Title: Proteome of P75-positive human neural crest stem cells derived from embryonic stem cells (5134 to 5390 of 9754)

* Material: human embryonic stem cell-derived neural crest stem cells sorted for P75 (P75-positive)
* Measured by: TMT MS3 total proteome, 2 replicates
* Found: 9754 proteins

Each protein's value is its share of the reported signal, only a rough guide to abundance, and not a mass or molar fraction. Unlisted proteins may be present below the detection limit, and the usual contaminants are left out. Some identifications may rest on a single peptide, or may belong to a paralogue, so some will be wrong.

gene name	description	amount (ppm)	detected in
ZWINT	Outer kinetochore KNL1 complex subunit ZWINT	34	2/2
ELF2	ETS-related transcription factor Elf-2	34	2/2
ANKRD11	Ankyrin repeat domain-containing protein 11	34	2/2
CPE	Carboxypeptidase E	34	2/2
KIAA2013	Uncharacterized protein KIAA2013	34	2/2
ARHGDIB	Rho GDP-dissociation inhibitor 2	34	2/2
SIK3	Serine/threonine-protein kinase SIK3	34	2/2
TDRKH	Tudor and KH domain-containing protein	34	2/2
MVB12B	Multivesicular body subunit 12B	34	2/2
RAB9A	Ras-related protein Rab-9A	34	2/2
ABHD12	Lysophosphatidylserine lipase ABHD12	34	2/2
BLOC1S1	Biogenesis of lysosome-related organelles complex 1 subunit 1	34	2/2
AKT1S1	Proline-rich AKT1 substrate 1	34	2/2
MAP6	Microtubule-associated protein 6	34	2/2
MTERF3	Transcription termination factor 3, mitochondrial	34	2/2
NME1	Nucleoside diphosphate kinase A	34	1/2
PLEKHG3	Pleckstrin homology domain-containing family G member 3	34	2/2
MBD4	Methyl-CpG-binding domain protein 4	34	2/2
RRP8	Ribosomal RNA-processing protein 8	34	2/2
SQOR	Sulfide:quinone oxidoreductase, mitochondrial	34	2/2
NSMCE1	Non-structural maintenance of chromosomes element 1 homolog	34	2/2
SLFN11	Schlafen family member 11	34	2/2
ATPAF1	ATP synthase mitochondrial F1 complex assembly factor 1	34	2/2
TSPAN3	Tetraspanin-3	34	2/2
VSNL1	Visinin-like protein 1	34	2/2
ISCA2	Iron-sulfur cluster assembly 2 homolog, mitochondrial	34	2/2
XIAP	E3 ubiquitin-protein ligase XIAP	34	2/2
WNT5A	Protein Wnt-5a	34	2/2
CDCA5	Sororin	34	2/2
KHDC4	KH homology domain-containing protein 4	34	2/2
FNTB	Protein farnesyltransferase subunit beta	34	2/2
DOCK4	Dedicator of cytokinesis protein 4	34	2/2
EPHA6	Ephrin type-A receptor 6	34	2/2
PRUNE1	Exopolyphosphatase PRUNE1	34	2/2
DOP1B	Protein DOP1B	34	2/2
PDGFRA	Platelet-derived growth factor receptor alpha	34	2/2
GCFC2	Intron Large complex component GCFC2	34	2/2
EVL	Ena/VASP-like protein	34	2/2
LAGE3	EKC/KEOPS complex subunit LAGE3	34	2/2
SLC39A7	Zinc transporter SLC39A7	33	2/2
ACAA1	3-ketoacyl-CoA thiolase, peroxisomal	33	2/2
AMPD1	AMP deaminase 1	33	2/2
UFM1	Ubiquitin-fold modifier 1	33	2/2
POLR3C	DNA-directed RNA polymerase III subunit RPC3	33	2/2
ARFGEF3	Brefeldin A-inhibited guanine nucleotide-exchange protein 3	33	2/2
H3-3A	Histone H3.3	33	2/2
CEP44	Centrosomal protein of 44 kDa	33	2/2
MVB12A	Multivesicular body subunit 12A	33	2/2
WIPI1	WD repeat domain phosphoinositide-interacting protein 1	33	1/2
NEK4	Serine/threonine-protein kinase Nek4	33	2/2
CERS6	Ceramide synthase 6	33	2/2
FBXL18	F-box/LRR-repeat protein 18	33	2/2
TEX264	Testis-expressed protein 264	33	2/2
PARD6G	Partitioning defective 6 homolog gamma	33	2/2
WDR41	WD repeat-containing protein 41	33	2/2
RPAP2	Putative RNA polymerase II subunit B1 CTD phosphatase RPAP2	33	2/2
TADA2B	Transcriptional adapter 2-beta	33	2/2
NR2F2	COUP transcription factor 2	33	2/2
VMA12	Vacuolar ATPase assembly protein VMA12	33	2/2
GFER	FAD-linked sulfhydryl oxidase ALR	33	2/2
USE1	Vesicle transport protein USE1	33	2/2
PRKD1	Serine/threonine-protein kinase D1	33	2/2
TWSG1	Twisted gastrulation protein homolog 1	33	2/2
ANXA4	Annexin A4	33	2/2
ZC3H8	Zinc finger CCCH domain-containing protein 8	33	2/2
ALMS1	Centrosome-associated protein ALMS1	33	2/2
ADISSP	Adipose-secreted signaling protein	33	2/2
CDC26	Anaphase-promoting complex subunit CDC26	33	2/2
SAV1	Protein salvador homolog 1	33	2/2
NSUN4	5-cytosine rRNA methyltransferase NSUN4	33	2/2
SMARCAL1	SWI/SNF-related matrix-associated actin-dependent regulator of chromatin subfamily A-like protein 1	33	2/2
OSTC	Oligosaccharyltransferase complex subunit OSTC	33	2/2
SOX5	Transcription factor SOX-5	33	2/2
GTF2H2	General transcription factor IIH subunit 2	33	2/2
RPE	Ribulose-phosphate 3-epimerase	33	2/2
RUSF1	RUS family member 1	33	2/2
KCTD10	BTB/POZ domain-containing adapter for CUL3-mediated RhoA degradation protein 3	33	2/2
GINS4	DNA replication complex GINS protein SLD5	33	2/2
BIRC5	Baculoviral IAP repeat-containing protein 5	33	2/2
CARHSP1	Calcium-regulated heat-stable protein 1	33	2/2
UBE2D1	Ubiquitin-conjugating enzyme E2 D1	33	2/2
MMAA	Methylmalonic aciduria type A protein, mitochondrial	33	2/2
PKD2	Polycystin-2	33	2/2
PROM1	Prominin-1	33	2/2
XPR1	Solute carrier family 53 member 1	33	2/2
SLC27A3	Long-chain fatty acid transport protein 3	33	2/2
MCM8	DNA helicase MCM8	33	2/2
BSCL2	Seipin	33	2/2
MRPL22	Large ribosomal subunit protein uL22m	33	2/2
ARMH3	Armadillo-like helical domain-containing protein 3	33	2/2
LRIF1	Ligand-dependent nuclear receptor-interacting factor 1	33	2/2
COX7B	Cytochrome c oxidase subunit 7B, mitochondrial	33	2/2
SOX11	Transcription factor SOX-11	33	2/2
IGFBP7	Insulin-like growth factor-binding protein 7	33	2/2
ATE1	Arginyl-tRNA--protein transferase 1	33	2/2
INPP1	Inositol polyphosphate 1-phosphatase	33	2/2
MUL1	Mitochondrial ubiquitin ligase activator of NFKB 1	33	2/2
RTL8A	Retrotransposon Gag-like protein 8A	33	2/2
MADD	MAP kinase-activating death domain protein	33	2/2
DUS2	tRNA-dihydrouridine(20) synthase [NAD(P)+]-like	33	2/2
RNF13	E3 ubiquitin-protein ligase RNF13	33	2/2
KIF20B	Kinesin-like protein KIF20B	33	2/2
ATL1	Atlastin-1	33	2/2
LLPH	Protein LLP homolog	33	2/2
SYTL2	Synaptotagmin-like protein 2	33	1/2
RNF25	E3 ubiquitin-protein ligase RNF25	33	2/2
POP7	Ribonuclease P protein subunit p20	33	2/2
MRPL13	Large ribosomal subunit protein uL13m	32	2/2
DENND5B	DENN domain-containing protein 5B	32	2/2
MRPL18	Large ribosomal subunit protein uL18m	32	2/2
SNCG	Gamma-synuclein	32	2/2
AVEN	Cell death regulator Aven	32	2/2
C17orf75	Protein Njmu-R1	32	2/2
ARID4A	AT-rich interactive domain-containing protein 4A	32	2/2
ARNT	Aryl hydrocarbon receptor nuclear translocator	32	2/2
SNX33	Sorting nexin-33	32	2/2
TRAPPC13	Trafficking protein particle complex subunit 13	32	2/2
LMCD1	LIM and cysteine-rich domains protein 1	32	2/2
LRRC8A	Volume-regulated anion channel subunit LRRC8A	32	2/2
USP28	Ubiquitin carboxyl-terminal hydrolase 28	32	2/2
GUF1	Translation factor GUF1, mitochondrial	32	2/2
NAA30	N-alpha-acetyltransferase 30	32	2/2
HSD17B7	3-keto-steroid reductase/17-beta-hydroxysteroid dehydrogenase 7	32	2/2
GPCPD1	Glycerophosphocholine phosphodiesterase GPCPD1	32	2/2
NFASC	Neurofascin	32	2/2
TGS1	Trimethylguanosine synthase	32	2/2
MMS22L	Protein MMS22-like	32	2/2
CDC34	Ubiquitin-conjugating enzyme E2 R1	32	2/2
KIAA0930	Uncharacterized protein KIAA0930	32	2/2
LRCH4	Leucine-rich repeat and calponin homology domain-containing protein 4	32	2/2
IFT70A	Intraflagellar transport protein 70A	32	2/2
HGH1	Protein HGH1 homolog	32	2/2
CCDC85C	Coiled-coil domain-containing protein 85C	32	2/2
ATG16L1	Autophagy-related protein 16-1	32	2/2
SGSM3	Small G protein signaling modulator 3	32	2/2
PINX1	PIN2/TERF1-interacting telomerase inhibitor 1	32	2/2
NECTIN3	Nectin-3	32	2/2
PMF1	Polyamine-modulated factor 1	32	2/2
TOMM6	Mitochondrial import receptor subunit TOM6 homolog	32	2/2
VPS54	Vacuolar protein sorting-associated protein 54	32	2/2
SMCR8	Guanine nucleotide exchange protein SMCR8	32	2/2
CLK3	Dual specificity protein kinase CLK3	32	1/2
MAEA	E3 ubiquitin-protein transferase MAEA	32	2/2
SUFU	Suppressor of fused homolog	32	2/2
SUPT7L	STAGA complex 65 subunit gamma	32	2/2
TBC1D17	TBC1 domain family member 17	32	2/2
MRPL27	Large ribosomal subunit protein bL27m	32	2/2
DAB2IP	Disabled homolog 2-interacting protein	32	2/2
NUDCD2	NudC domain-containing protein 2	32	2/2
ME3	NADP-dependent malic enzyme, mitochondrial	32	2/2
KIFC1	Kinesin-like protein KIFC1	32	2/2
SCO2	Protein SCO2 homolog, mitochondrial	32	2/2
NDUFB4	NADH dehydrogenase [ubiquinone] 1 beta subcomplex subunit 4	32	2/2
SFT2D3	Vesicle transport protein SFT2C	32	2/2
APBA1	Amyloid-beta A4 precursor protein-binding family A member 1	32	2/2
FGD6	FYVE, RhoGEF and PH domain-containing protein 6	32	2/2
PRNP	Major prion protein	32	2/2
NDRG4	Protein NDRG4	32	2/2
NRF1	Nuclear respiratory factor 1	32	2/2
KRTCAP2	Dolichyl-diphosphooligosaccharide--protein glycosyltransferase subunit KCP2	32	1/2
NDUFB8	NADH dehydrogenase [ubiquinone] 1 beta subcomplex subunit 8, mitochondrial	32	2/2
ESPN	Espin	32	2/2
TCF3	Transcription factor E2-alpha	32	2/2
HAX1	HCLS1-associated protein X-1	32	2/2
DDRGK1	DDRGK domain-containing protein 1	31	2/2
IER3IP1	Immediate early response 3-interacting protein 1	31	2/2
HDAC7	Histone deacetylase 7	31	2/2
PHC1	Polyhomeotic-like protein 1	31	2/2
TNFAIP2	Tumor necrosis factor alpha-induced protein 2	31	2/2
ZNF627	Zinc finger protein 627	31	2/2
PIP4K2A	Phosphatidylinositol 5-phosphate 4-kinase type-2 alpha	31	2/2
CPT1A	Carnitine O-palmitoyltransferase 1, liver isoform	31	2/2
PRAMEF20	PRAME family member 20	31	1/2
ITGA4	Integrin alpha-4	31	2/2
ZNF316	Zinc finger protein 316	31	2/2
CDK17	Cyclin-dependent kinase 17	31	2/2
GNAQ	Guanine nucleotide-binding protein G(q) subunit alpha	31	2/2
DTNA	Dystrobrevin alpha	31	2/2
RPL36AL	Ribosomal protein eL42-like	31	2/2
INSR	Insulin receptor	31	2/2
ATF1	Cyclic AMP-dependent transcription factor ATF-1	31	2/2
ITPRID2	Protein ITPRID2	31	2/2
EBF1	Transcription factor COE1	31	2/2
PCDHGC3	Protocadherin gamma-C3	31	2/2
GEMIN8	Gem-associated protein 8	31	2/2
SLIT2	Slit homolog 2 protein	31	2/2
RNF11	RING finger protein 11	31	2/2
RPP38	Ribonuclease P protein subunit p38	31	2/2
BMI1	Polycomb complex protein BMI-1	31	2/2
HMGXB4	HMG domain-containing protein 4	31	2/2
DNPH1	5-hydroxymethyl-dUMP N-hydrolase	31	2/2
RAB5IF	GEL complex subunit OPTI	31	2/2
MIF4GD	MIF4G domain-containing protein	31	2/2
ATG4C	Cysteine protease ATG4C	31	2/2
DYNC1I1	Cytoplasmic dynein 1 intermediate chain 1	31	2/2
TUBGCP6	Gamma-tubulin complex component 6	31	2/2
CNOT7	CCR4-NOT transcription complex subunit 7	31	2/2
RAB3IP	Rab-3A-interacting protein	31	2/2
TANK	TRAF family member-associated NF-kappa-B activator	31	2/2
GATB	Glutamyl-tRNA(Gln) amidotransferase subunit B, mitochondrial	31	2/2
ABT1	Activator of basal transcription 1	31	2/2
NR2C2	Nuclear receptor subfamily 2 group C member 2	31	2/2
MRPS18B	Small ribosomal subunit protein mS40	31	2/2
ACSS1	Acetyl-coenzyme A synthetase 2-like, mitochondrial	31	2/2
NTAN1	Protein N-terminal asparagine amidohydrolase	31	2/2
CAPG	Macrophage-capping protein	31	2/2
GBA2	Non-lysosomal glucosylceramidase	31	2/2
ITGB8	Integrin beta-8	31	2/2
CXXC5	CXXC-type zinc finger protein 5	31	2/2
MICOS10	MICOS complex subunit MIC10	31	2/2
TFAP4	Transcription factor AP-4	31	2/2
PRR14L	Protein PRR14L	31	2/2
THADA	tRNA (32-2'-O)-methyltransferase regulator THADA	31	2/2
HYPK	Huntingtin-interacting protein K	31	2/2
TTC7B	Tetratricopeptide repeat protein 7B	31	2/2
RIPOR1	Rho family-interacting cell polarization regulator 1	31	2/2
NID2	Nidogen-2	31	2/2
ZRSR2	U2 small nuclear ribonucleoprotein auxiliary factor 35 kDa subunit-related protein 2	31	2/2
ZCRB1	Zinc finger CCHC-type and RNA-binding motif-containing protein 1	31	2/2
ZMAT4	Zinc finger matrin-type protein 4	31	2/2
TMEM65	Transmembrane protein 65	31	2/2
TRAF3IP1	TRAF3-interacting protein 1	31	2/2
PHKG2	Phosphorylase b kinase gamma catalytic chain, liver/testis isoform	31	2/2
RABIF	Guanine nucleotide exchange factor MSS4	31	2/2
USP3	Ubiquitin carboxyl-terminal hydrolase 3	31	2/2
ZNF845	Zinc finger protein 845	31	2/2
KIF14	Kinesin-like protein KIF14	31	2/2
TRABD	TraB domain-containing protein	31	2/2
RRAGD	Ras-related GTP-binding protein D	31	2/2
MRPS34	Small ribosomal subunit protein mS34	31	2/2
IMPACT	Protein IMPACT	31	2/2
NOPCHAP1	NOP protein chaperone 1	31	2/2
LMO7	LIM domain only protein 7	31	2/2
CEP250	Centrosome-associated protein CEP250	31	2/2
LDLR	Low-density lipoprotein receptor	31	2/2
MLLT1	Protein ENL	31	2/2
ATN1	Atrophin-1	31	2/2
EGFL7	Epidermal growth factor-like protein 7	31	2/2
DOCK9	Dedicator of cytokinesis protein 9	31	2/2
MED20	Mediator of RNA polymerase II transcription subunit 20	30	2/2
PKNOX1	Homeobox protein PKNOX1	30	2/2
FAM20B	Glycosaminoglycan xylosylkinase	30	2/2
PTCD1	Pentatricopeptide repeat-containing protein 1, mitochondrial	30	2/2
ASAP3	Arf-GAP with SH3 domain, ANK repeat and PH domain-containing protein 3	30	2/2
CACUL1	CDK2-associated and cullin domain-containing protein 1	30	2/2
MEIS2	Homeobox protein Meis2	30	2/2
PAN3	PAN2-PAN3 deadenylation complex subunit PAN3	30	2/2
TMEM35A	Novel acetylcholine receptor chaperone	30	2/2
ANKZF1	tRNA endonuclease ANKZF1	30	2/2
WASF1	Actin-binding protein WASF1	30	2/2
ARHGAP32	Rho GTPase-activating protein 32	30	2/2
ATP5F1D	ATP synthase F(1) complex subunit delta, mitochondrial	30	2/2
IRF2BP2	Interferon regulatory factor 2-binding protein 2	30	2/2
CPXM1	Probable carboxypeptidase X1	30	2/2
COMMD7	COMM domain-containing protein 7	30	2/2
MYL1	Myosin light chain 1/3, skeletal muscle isoform	30	2/2
TFDP2	Transcription factor Dp-2	30	1/2